**Sus scrofa TLN2, Talin 2**

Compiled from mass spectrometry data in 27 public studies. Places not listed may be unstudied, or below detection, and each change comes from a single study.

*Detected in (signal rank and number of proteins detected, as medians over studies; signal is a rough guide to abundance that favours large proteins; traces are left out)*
heart [rank 67 of 1400 (1 study)]
cerebral cortex [rank 250 of 4600 (1 study)]
endometrium [rank 270 of 5100 (1 study)]
breast [rank 200 of 2200 (1 study)]
caudate nucleus [rank 430 of 5100 (1 study)]
longissimus dorsi muscle [rank 600 of 5100 (1 study)]
heart left ventricle [rank 440 of 2400 (2 studies, 280 to 600)]
fermented sausage (Sus scrofa with Lactococcus lactis) [rank 390 of 1900 (1 study)]
pituitary gland [rank 720 of 6400 (1 study)]
duodenum [rank 670 of 3500 (1 study)]
lung lower lobe [rank 650 of 3200 (1 study)]
kidney [rank 670 of 3300 (1 study)]
lung upper lobe [rank 640 of 2900 (1 study)]
distal colon [rank 700 of 3200 (1 study)]
skeletal muscle [rank 700 of 3000 (1 study)]
jejunum [rank 750 of 3500 (1 study)]
pancreas [rank 1000 of 6500 (2 studies, 870 to 1200)]
ileum [rank 740 of 3300 (1 study)]
heart [rank 680 of 2400 (1 study)]
vocal fold [rank 610 of 1600 (1 study)]
anterior pituitary cells [rank 1200 of 6400 (1 study)]
cecum [rank 940 of 3500 (1 study)]
artery [rank 750 of 2100 (1 study)]
left ventricle [rank 1200 of 5000 (1 study)]
right ventricle [rank 1200 of 5000 (1 study)]
lung [rank 1300 of 4200 (2 studies, 450 to 2100)]
left atrium [rank 1400 of 5200 (1 study)]
right atrium [rank 1500 of 5200 (1 study)]
proximal colon [rank 1300 of 3500 (1 study)]
lung [rank 1800 of 4600 (1 study)]
granulosa cells [rank 1600 of 3100 (1 study)]
airway leukocytes [rank 1600 of 2400 (1 study)]
pancreatic ductal organoids [rank 4500 of 8300 (1 study)]
liver [rank 3800 of 5600 (1 study)]

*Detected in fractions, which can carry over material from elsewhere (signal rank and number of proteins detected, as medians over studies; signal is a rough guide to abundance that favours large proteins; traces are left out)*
heart, extracellular matrix [rank 60 of 530 (1 study)]

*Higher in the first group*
240 days vs 60 days of age [backfat of Ningxiang barrow pigs]: 1.7x (n=3)
360 days vs 60 days of age [backfat of Ningxiang barrow pigs]: 1.6x (n=3)